# Os08g0243900 protein (Os08g0243900), Oryza sativa

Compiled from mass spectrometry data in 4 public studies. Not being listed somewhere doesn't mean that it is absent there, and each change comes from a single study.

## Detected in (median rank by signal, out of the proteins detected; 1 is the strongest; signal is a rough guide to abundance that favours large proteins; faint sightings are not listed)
• shoot — rank 1900 of 4300 (1 study)
• shoot (Oryza sativa with Rhizoctonia solani) — rank 1900 of 4300 (1 study)
• seedling — rank 2000 of 4200 (1 study)
• leaf — rank 3100 of 7000 (2 studies, 1900 to 4300)
• seed — rank 3100 of 6000 (1 study)

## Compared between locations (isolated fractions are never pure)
• seed vs leaf — Oryza sativa — 2.2-fold lower (n=3)